holA (DNA polymerase III subunit delta) in Escherichia coli

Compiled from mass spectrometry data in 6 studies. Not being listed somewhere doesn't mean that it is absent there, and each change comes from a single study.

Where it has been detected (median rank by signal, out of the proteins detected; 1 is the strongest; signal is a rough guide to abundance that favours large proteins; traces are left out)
  cultured cells | no. 1300 of 2200 (4 studies, 1100 to 1300)
  cultured cells (Escherichia coli with Escherichia virus T7) | no. 1600 of 2700 (1 study)
  biofilm | no. 1500 of 2400 (1 study)